sks2 (Ribosome-associated molecular chaperone sks2) in Schizosaccharomyces pombe

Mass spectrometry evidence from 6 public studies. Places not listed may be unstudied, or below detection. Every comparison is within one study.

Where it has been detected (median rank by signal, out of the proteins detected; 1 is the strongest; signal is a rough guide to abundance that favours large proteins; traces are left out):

• cultured cells | rank 17 of 1800 (4 studies, 10 to 33)

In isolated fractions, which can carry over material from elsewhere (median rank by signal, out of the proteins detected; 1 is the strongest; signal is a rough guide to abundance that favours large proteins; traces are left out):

• cultured cells, culture medium | rank 24 of 2800 (1 study)

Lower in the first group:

• Schizosaccharomyces pombe whole-cell lysates | phosphate-free medium for 4 h vs before starvation | 1.3-fold
• Schizosaccharomyces pombe whole-cell lysates | phosphate-free medium for 8 h vs before starvation | 1.7-fold
• Schizosaccharomyces pombe whole-cell lysates | phosphate-free medium for 12 h vs before starvation | 2.1-fold
• Schizosaccharomyces pombe whole-cell lysates | phosphate-free medium for 24 h vs before starvation | 2.7-fold
• culture medium of Schizosaccharomyces pombe cells grown in defined synthetic medium for 12 h | phosphate starvation for 12 h vs phosphate-replete medium | 1.8-fold (n=3)